== Pacsin3 Protein kinase C and casein kinase II substrate protein 3, Mus musculus ==

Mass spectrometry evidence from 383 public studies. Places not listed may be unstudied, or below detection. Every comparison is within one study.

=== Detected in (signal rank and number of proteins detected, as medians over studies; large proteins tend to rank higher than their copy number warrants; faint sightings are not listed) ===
• flexor digitorum brevis muscle | rank 230 of 1700 (1 study)
• lens fiber cells | rank 320 of 2300 (1 study)
• quadriceps muscle | rank 430 of 3100 (3 studies, 340 to 700)
• diaphragm | rank 620 of 6100 (1 study)
• muscle | rank 500 of 3500 (3 studies, 280 to 590)
• soleus muscle | rank 460 of 2700 (9 studies, middle half 430 to 780)
• gastrocnemius muscle | rank 470 of 2700 (7 studies, 350 to 870)
• extensor digitorum longus muscle | rank 540 of 3400 (2 studies, 260 to 810)
• skeletal muscle | rank 600 of 3200 (17 studies, middle half 420 to 660)
• muscle-tendon junction | rank 650 of 3400 (1 study)
• cardiomyocytes | rank 720 of 3900 (2 studies, 700 to 740)
• C2C12 myotubes | rank 700 of 3700 (4 studies, 260 to 2300)
• hepatoma cells | rank 1100 of 8600 (1 study)
• left atrium | rank 880 of 5300 (2 studies, 740 to 1000)
• left ventricle | rank 840 of 4700 (6 studies, 360 to 1000)
• tibialis anterior muscle | rank 540 of 1900 (4 studies, 460 to 610)
• heart infarct border zone | rank 660 of 2900 (1 study)
• right ventricle | rank 870 of 4800 (4 studies, 750 to 1100)
• heart | rank 820 of 3600 (33 studies, middle half 740 to 1000)
• triceps brachii muscle | rank 610 of 2000 (1 study)
• right atrium | rank 1000 of 5500 (2 studies, 880 to 1200)
• primary hepatocytes | rank 1100 of 4900 (2 studies, 640 to 1600)
• heart left ventricle | rank 870 of 2900 (7 studies, 360 to 1500)
• skeletal muscle fibers | rank 620 of 1500 (3 studies, 400 to 800)
• nucleus pulposus | rank 1100 of 4300 (1 study)
• alveolar type 2 cells | rank 1100 of 3700 (1 study)
• fibroblasts | rank 1600 of 7900 (1 study)
• peripheral nerve | rank 1000 of 2900 (1 study)
• CGR8 cells | rank 1500 of 6000 (1 study)
• hepatocytes | rank 1200 of 3900 (5 studies, 380 to 2300)
• rectus femoris muscle | rank 1000 of 2700 (1 study)
• tendon | rank 1200 of 3600 (1 study)
• small cell lung cancer cells | rank 1600 of 5700 (1 study)
• liver | rank 1500 of 5000 (80 studies, middle half 1200 to 1800)
• KP-1 cells | rank 1300 of 3600 (1 study)
• pancreatic cancer cells | rank 1900 of 7100 (1 study)
• astrocytes | rank 1900 of 6800 (2 studies, 1700 to 2000)
• thoracic aorta | rank 2000 of 7900 (1 study)
• podocytes | rank 1800 of 5500 (2 studies, 1700 to 1800)
• stomach | rank 2200 of 7700 (3 studies, 1800 to 3300)
• gastric epithelial cells | rank 1700 of 4400 (1 study)
• muscle stem cells | rank 2000 of 5900 (2 studies, 1200 to 2900)
• kidney | rank 2100 of 5800 (19 studies, middle half 1800 to 2500)
• sciatic nerve | rank 2000 of 5500 (6 studies, 1100 to 3000)
• lens | rank 1500 of 3100 (2 studies, 1100 to 1900)
• kidney tubules | rank 2200 of 6100 (2 studies, 2000 to 2300)
• glomeruli | rank 2800 of 9700 (1 study)
• aortic root | rank 1400 of 2400 (1 study)
• renal proximal tubule cells | rank 1300 of 2000 (1 study)
• pancreas | rank 2500 of 7400 (2 studies, 2400 to 2600)
• mesangial cells | rank 1800 of 3500 (1 study)
• lung fibroblasts | rank 2500 of 7100 (1 study)
• frontal cortex | rank 2200 of 5400 (2 studies, 1700 to 2800)
• cortical astrocytes | rank 2500 of 6500 (1 study)
• cerebellum | rank 2400 of 6000 (7 studies, 1500 to 3600)
• submandibular gland | rank 1900 of 3900 (1 study)
• C2C12 cells | rank 2400 of 6100 (2 studies, 2400 to 2500)
• olfactory bulb | rank 2400 of 5200 (2 studies, 2100 to 2600)
• ovary | rank 2500 of 5900 (1 study)
• primary myoblasts | rank 2400 of 5000 (2 studies, 2300 to 2400)
• NIH-3T3 cells | rank 2400 of 5300 (6 studies, 2000 to 4000)
• iKras PDAC cells | rank 2400 of 5100 (1 study)
• mammary tumor cells | rank 1800 of 2700 (1 study)
• cardiac outflow tract | rank 2700 of 6200 (1 study)
• kidney medullary cells | rank 2300 of 4200 (1 study)
• brain endothelial cells | rank 2400 of 4900 (4 studies, 1900 to 2700)
• aorta | rank 2400 of 4400 (3 studies, 2200 to 2800)
• sublingual gland | rank 2200 of 3900 (1 study)
• glomerulus | rank 2300 of 4200 (3 studies, 1300 to 2900)
• calvarial osteoblasts | rank 2500 of 4800 (1 study)
• LM3 cells | rank 2700 of 5800 (1 study)
• back skin | rank 2200 of 3600 (1 study)
• gonadal adipose tissue | rank 2900 of 6400 (1 study)
• thalamus | rank 3400 of 8800 (1 study)
• pericytes | rank 2600 of 5000 (1 study)
• embryonic fibroblasts | rank 2900 of 6400 (17 studies, middle half 2500 to 4000)
• mIMCD-3 cells | rank 2600 of 5100 (2 studies, 2200 to 3000)
• lung | rank 2900 of 6300 (15 studies, middle half 2300 to 3400)
• AML12 cells | rank 2800 of 5800 (2 studies, 2200 to 3400)
• paw skin | rank 3100 of 6900 (2 studies, 2600 to 3600)
• retina | rank 2800 of 5300 (4 studies, 1700 to 4200)
• dentate gyrus | rank 2600 of 4700 (1 study)
• Hepa 1-6 cells | rank 3000 of 6100 (2 studies, 1500 to 4500)
• intestinal epithelial cells | rank 3300 of 7300 (1 study)
• forebrain | rank 3400 of 7600 (1 study)
• brain | rank 3000 of 6000 (20 studies, middle half 2500 to 3900)
• KPK cells | rank 2400 of 3700 (1 study)
• brown adipose tissue | rank 3100 of 6000 (4 studies, 2600 to 5000)
• cerebral cortex | rank 3400 of 6900 (6 studies, 2500 to 3800)
• sperm | rank 2800 of 4700 (2 studies, 2100 to 3600)
• striatum | rank 3500 of 7200 (4 studies, 2900 to 4200)
• cortical neurons | rank 3900 of 8600 (1 study)
• pancreatic cancer organoids | rank 3000 of 5100 (1 study)
• pluripotent stem cells | rank 3500 of 7000 (1 study)
• epididymal white adipose tissue | rank 3200 of 5500 (4 studies, 2400 to 4300)
• B16 cells | rank 3200 of 5600 (1 study)
• dorsal root ganglion | rank 3800 of 7900 (3 studies, 2200 to 4100)
• subcutaneous white adipose tissue | rank 3600 of 7100 (2 studies, 3300 to 4000)
• hippocampus | rank 3400 of 5800 (17 studies, middle half 2800 to 3600)
• CLU177 cells | rank 2900 of 4100 (1 study)
• subcutaneous adipose tissue | rank 3600 of 6200 (2 studies, 1800 to 5300)
• neural retina | rank 3600 of 6200 (2 studies, 2800 to 4400)
• tenocytes | rank 3600 of 6200 (1 study)
• lung tumor | rank 3300 of 5000 (2 studies, 3000 to 3600)
• B16-F10 cells | rank 4100 of 7400 (1 study)
• MH22a cells | rank 3800 of 6300 (1 study)
• hypothalamus | rank 3900 of 6700 (4 studies, 1700 to 4200)
• prefrontal cortex | rank 3800 of 6200 (3 studies, 3300 to 4200)
• posterior presomitic mesoderm | rank 4200 of 7400 (1 study)
• MEF cells | rank 3600 of 5100 (1 study)
• ML-1 cells | rank 4200 of 7000 (1 study)
• large intestine | rank 4300 of 7300 (1 study)
• nucleus accumbens | rank 3700 of 5400 (1 study)
• visceral adipose tissue | rank 4100 of 6300 (2 studies, 2300 to 5800)
• LLC cells | rank 3800 of 5500 (1 study)
• cancer-associated fibroblasts | rank 3800 of 5500 (1 study)
• somites | rank 4500 of 7500 (1 study)
• anterior presomitic mesoderm | rank 4600 of 7500 (1 study)
• NSC-34 cells | rank 4200 of 6300 (1 study)
• mini-oocytes | rank 4200 of 6000 (1 study)
• intestine | rank 4800 of 7800 (2 studies, 4500 to 5000)
• adipose tissue | rank 4400 of 6500 (1 study)
• neural progenitor cells | rank 4300 of 6300 (1 study)
• colon | rank 5100 of 8700 (2 studies, 4900 to 5300)
• spermatocytes | rank 4600 of 7000 (1 study)
• hippocampal neurons | rank 5000 of 8000 (1 study)
• spinal cord stem cell cultures | rank 5000 of 7700 (1 study)
• embryonic stem cells | rank 4900 of 7200 (4 studies, 2800 to 5400)
• primary neurons | rank 5600 of 9200 (1 study)
• kidney glomerulus | rank 5500 of 8800 (1 study)

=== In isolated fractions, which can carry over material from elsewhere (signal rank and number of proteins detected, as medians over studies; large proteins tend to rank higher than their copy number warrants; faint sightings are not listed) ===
• triceps brachii muscle, soluble fraction | rank 110 of 720 (1 study)
• triceps brachii muscle, myofibrillar fraction | rank 130 of 460 (1 study)
• skeletal muscle, integral membranes | rank 200 of 1100 (1 study)
• heart, membranes | rank 500 of 3800 (2 studies, 480 to 510)
• skeletal muscle, myofibrillar fraction | rank 270 of 1100 (1 study)
• TKE2 cells, extracellular vesicles | rank 280 of 1200 (1 study)
• skeletal muscle, insoluble fraction | rank 360 of 1800 (1 study)
• dermal microvascular endothelial cells, extracellular vesicles | rank 540 of 3300 (1 study)
• heart left ventricle, soluble fraction | rank 590 of 3800 (1 study)
• skeletal muscle, soluble fraction | rank 530 of 3100 (1 study)
• liver, nuclear extract | rank 770 of 6500 (1 study)
• B16-F10 cells, extracellular vesicles | rank 400 of 1500 (1 study)
• gastrocnemius muscle, soluble fraction | rank 700 of 4300 (1 study)
• kidney, nuclear extract | rank 1000 of 7200 (1 study)
• heart, mitochondria | rank 770 of 3000 (1 study)
• brain and spinal cord, myelin | rank 1000 of 4400 (1 study)
• liver, post-nuclear supernatant | rank 1100 of 3800 (1 study)
• lung, nuclear extract | rank 1500 of 7400 (1 study)
• C2C12 cells, nucleus | rank 1500 of 5800 (1 study)
• liver, cytoplasm | rank 1800 of 6600 (1 study)

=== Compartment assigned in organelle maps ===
• plasma membrane | cortical neurons, E14TG2a cells

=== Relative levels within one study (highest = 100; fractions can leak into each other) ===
• podocytes 100, mesangial cells 98, glomerular endothelial cells 17
• liver 100, kidney 56, brain 33
• muscle-tendon junction 100, skeletal muscle 99, tendon 42
• liver 100, kidney 62, brain 50
• skeletal muscle 100, heart 62, liver 25, stomach 15, down to spleen 4
• sciatic nerve 100, paw skin 68, dorsal spinal cord 65, dorsal root ganglion 39
• cerebellum 100, olfactory bulb 59, septum 54, frontal cortex 54, down to tectum 48
• fractions of 4T1 cells: small extracellular vesicles 100, large extracellular vesicles 42, blebbisomes 31, 2800 g pellet 26, down to motile vesicles 24

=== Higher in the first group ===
• mTOR inhibitor (5 days) vs normal E4.5, in single pre-implantation mouse embryos: 2.4× (n=4)
• 4 weeks vs 1 week of age, in brain of C57BL/6J mice: 2.1× (n=9)
• 48 h of epiblast-like cell induction vs untreated, in mouse embryonic stem cells (E14TG2a) differentiated towards epiblast-like cells: 2.5× (n=4)
• 72 h of epiblast-like cell induction vs untreated, in mouse embryonic stem cells (E14TG2a) differentiated towards epiblast-like cells: 3.3× (n=4)
• Elp3 knockout vs control, both with 50 nM rapamycin, in mouse EPP2 pancreatic cancer cells with doxycycline-induced Cas9: 1.5× (n=5)
• 48 h vs 0 h, in mouse embryonic stem cell-derived gastruloids: 1.9× (n=3)
• heterozygous Chchd10 mutant knock-in vs wild type, in heart tissue of mice: 1.4× (n=4)
• cardiac-specific Cox10 knockout vs wild type, in heart of young mice: 1.5× (n=5)
• aged (24 months) vs young (2 months), in decellularized extracellular matrix of heart tissue from mice: 1.4× (n=3)
• Rbm20-R636Q homozygous (DCM) vs wild type, both given PBS, in hearts of mice: 1.6× (n=4)
• Rbm20 R636Q knock-in vs wild type, in NP-40 soluble fraction of left ventricles of 14-17 week old mice: 1.4× (n=6)
• 4 weeks vs 1 week of age, in kidney of C57BL/6J mice: 1.6× (n=10)
• postnatal day 1 vs embryonic day 15.5, wild type, in whole lenses of postnatal day 1 C57BL/6J mice vs whole lenses of embryonic day 15.5 C57BL/6J mice: 2.2× (n=3)
• postnatal day 30 vs postnatal day 1, wild type, in whole lenses of postnatal day 30 C57BL/6J mice vs whole lenses of postnatal day 1 C57BL/6J mice: 2.5× (n=3)
• NPLC0393 vs no NPLC0393, both with CCl4, in liver of male C57BL/6 mice: 1.3× (n=3)
• p62 S351A knock-in vs p62 wild type, both with hepatocyte Atg7 knockout, in cytoplasmic fraction of livers from 3-month-old C57BL/6 mice: 1.8×
• p62 T352A knock-in vs p62 wild type, both with hepatocyte Atg7 knockout, in cytoplasmic fraction of livers from 3-month-old C57BL/6 mice: 2.6×
• long-acting glucagon analogue vs vehicle, chow diet, in liver of mice: 1.9× (n=4)
• tirapazamine-resistant subline (kept in 5 µM tirapazamine) vs parental line, in mouse MH22a hepatoma cells: 1.3× (n=3)
• ERK inhibitor (24 h) vs DMSO, in primary myoblasts isolated from mouse gastrocnemius muscle and expanded in culture: 6.5× (n=3)
• Mov10l1 conditional knockout vs littermate control, in testes of adult mice: 3× (n=5)

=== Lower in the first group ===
• voluntary wheel running vs sedentary, female mice at ZT4, in biceps femoris muscle of young mice: 1.5× (n=3)
• sorafenib vs DMSO, in C2C12 mouse myotubes: 1.7× (n=3)
• geriatric vs young, both with control GFP adenovirus, in muscle stem cells from geriatric mice, cultured for 72 h vs muscle stem cells from young mice, cultured for 72 h: 6× (n=3)
• day 3 vs day 0 of reprogramming, wild-type, in mouse embryonic fibroblasts and early iPSC colonies during reprogramming with Yamanaka factors: 1.6× (n=3)
• day 3 vs day 0 of reprogramming, CYLD-deficient, in mouse embryonic fibroblasts and early iPSC colonies during reprogramming with Yamanaka factors: 1.8× (n=3)
• wild-type Citrobacter rodentium infection vs uninfected, in intestinal epithelial cells isolated from the colon of mice: 1.4× (n=2)
• K6W-Ub transgenic vs wild type, at postnatal day 1, in whole lenses of postnatal day 1 C57BL/6J mice: 2.6× (n=3)
• DEN-induced tumor vs saline-treated liver, in mitochondria isolated from liver of adult C3H/HeJ mice: 1.8× (n=8)
• DEN-induced tumor vs nontumor tissue of DEN-treated mice, in mitochondria isolated from liver of adult C3H/HeJ mice: 1.7× (n=9)
• CCl4 vs olive oil control, in liver of male C57BL/6 mice: 1.5× (n=3)
• hepatocyte-specific Atg7 knockout vs control, in cytoplasmic fraction of livers from 3-month-old C57BL/6 mice: 2.4×
• 4F mini-oocytes (day 21) vs in vivo fully grown oocytes, in oocyte-like cells (mini-oocytes) induced in culture from mouse embryonic stem cells vs fully grown oocytes collected from ovaries of mice: 1.7× (n=3)
• 24 h 2D culture of primary hepatocytes vs whole liver, in primary hepatocytes isolated from liver of adult male C57BL/6NTac mice and 2D-cultured vs liver of adult male C57BL/6NTac mice: 1.6× (n=8)
• Pkp2 conditional knockout vs control, in right ventricle of mice: 1.5× (n=5)
• spared nerve injury vs sham surgery, 14 days after, in sciatic nerve of 4-week-old male mice: 1.5× (n=6)

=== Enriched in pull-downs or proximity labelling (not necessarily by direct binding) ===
• TRF2 ChIP vs IgG ChIP, in ChIP pull-downs of crosslinked chromatin from mouse liver: 26× (n=4)
• BMAL1 pull-down vs IgG control, ZT4, in chromatin immunoprecipitates from formaldehyde-crosslinked lung of C57BL/6N mice: quantified only in BMAL1 ZT4 (n=3)
• CLOCK pull-down vs IgG control, ZT4, in chromatin immunoprecipitates from formaldehyde-crosslinked lung of C57BL/6N mice: quantified only in CLOCK ZT4 (n=3)
• neurofascin-155-TurboID proximity labelling vs no-TurboID control, in streptavidin pull-downs from sternocleidomastoid muscle of biotin-injected mice: quantified only in Nfasc-TurboID (n=2)

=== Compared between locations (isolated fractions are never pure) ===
• MoVes vs small EVs, in extracellular vesicles from mouse 4T1 breast cancer cells: 3.7× lower (n=3)
• MoVes vs large EVs, in extracellular vesicles from mouse 4T1 breast cancer cells: 2.1× lower (n=3)
• isolated brain endothelial cells vs full brain tissue, in Mus musculus: 2.3× higher (n=4)
• cerebellum vs frontal cortex, in Mus musculus: 1.7× higher (n=8)
• dorsal spinal cord vs dorsal root ganglia, in Mus musculus: 1.6× higher (n=6)
• kidney vs brain, in Mus musculus: 1.7× higher (n=2)
• kidney vs liver, ZT7, in Mus musculus nuclear extract: 2.7× lower (n=3)
• lobule layer 8 vs lobule layer 1, in hepatocytes sorted by CD73 and E-cadherin from mouse liver: 1.6× lower (n=5)
• liver vs brain, in Mus musculus: 3× higher (n=2)
• liver vs brain, in Mus musculus: 2× higher (n=2)
• lung vs liver, ZT7, in Mus musculus nuclear extract: 3.1× lower (n=3)
• mesangial cells vs endothelial cells, in Mus musculus: 5.7× higher (n=5)
• nucleus vs whole cell input, in mouse neural stem cells: 1.8× higher (n=4)
• podocytes vs endothelial cells, in Mus musculus: 5× higher (n=5)
• tendon vs central muscle, in soleus muscle of mice, dissected into parts: 2.3× lower (n=4)
• tendon vs muscle-tendon junction, in soleus muscle of mice, dissected into parts: 2.5× lower (n=4)

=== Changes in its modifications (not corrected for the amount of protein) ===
• S276 phosphorylation (Q99JB8): dexamethasone vs untreated, both insulin-stimulated, in mouse 3T3-L1 adipocytes differentiated in culture: 1.7× higher (n=4)
• S276 phosphorylation (Q99JB8): dexamethasone vs untreated, both unstimulated, in mouse 3T3-L1 adipocytes differentiated in culture: 1.6× higher (n=4)
• S276 phosphorylation (Q99JB8): long-acting glucagon analogue vs vehicle, chow diet, in liver of mice: 2× higher (n=4)
• S319 phosphorylation (Q99JB8): chronic insulin vs untreated, both insulin-stimulated, in mouse 3T3-L1 adipocytes differentiated in culture: 1.8× higher (n=4)
• S319 phosphorylation (Q99JB8): dexamethasone vs untreated, both insulin-stimulated, in mouse 3T3-L1 adipocytes differentiated in culture: 1.8× higher (n=4)
• S319 phosphorylation (Q99JB8): 32 °C vs 37 °C, both in 350 mOsm/l medium, in quiescent primary lung fibroblasts from mice, grown to confluence in culture: 1.8× higher (n=2)
• S319 phosphorylation (Q99JB8): p38a deletion (4-hydroxytamoxifen) vs ethanol vehicle, in mouse mammary tumour cells with a conditional p38a (Mapk14) allele, SILAC-labelled cultures, phosphopeptide-enriched: 3.5× higher (n=7)
• S341 phosphorylation (Q99JB8): 450 mOsm/l medium vs 350 mOsm/l control, both at 37 °C, in quiescent primary lung fibroblasts from mice, grown to confluence in culture: 1.3× higher (n=2)
• S354 phosphorylation (Q99JB8): dexamethasone vs untreated, both insulin-stimulated, in mouse 3T3-L1 adipocytes differentiated in culture: 2.3× higher (n=4)
• S354 phosphorylation (Q99JB8): dexamethasone vs untreated, both unstimulated, in mouse 3T3-L1 adipocytes differentiated in culture: 4× higher (n=4)
• S354 phosphorylation (Q99JB8): long-acting glucagon analogue vs vehicle, chow diet, in liver of mice: 2× higher (n=4)
• S354 phosphorylation (Q99JB8): 32 °C vs 37 °C, both in 350 mOsm/l medium, in quiescent primary lung fibroblasts from mice, grown to confluence in culture: 1.6× higher (n=2)
• S354 phosphorylation (Q99JB8): Fgfr2 lacking exon 18 overexpression vs GFP, in mouse NMuMG mammary epithelial cells stably expressing the indicated construct: 1.7× lower (n=4)
• S354 phosphorylation (Q99JB8): Fgfr2 lacking exon 18 vs full-length Fgfr2, in mouse NMuMG mammary epithelial cells stably expressing the indicated construct: 1.8× lower (n=4)
• S354 phosphorylation (Q99JB8): Fgfr2 lacking exon 18 fused to Bicc1 vs full-length Fgfr2 fused to Bicc1, in mouse NMuMG mammary epithelial cells stably expressing the indicated construct: 1.7× lower (n=3)
• T324 phosphorylation (Q99JB8): dexamethasone vs untreated, both unstimulated, in mouse 3T3-L1 adipocytes differentiated in culture: 2.2× higher (n=4)
• Y418 phosphotyrosine (Q99JB8): Fgfr2 lacking exon 18 vs full-length Fgfr2, in mouse NMuMG mammary epithelial cells stably expressing the indicated construct: 3.1× higher (n=3)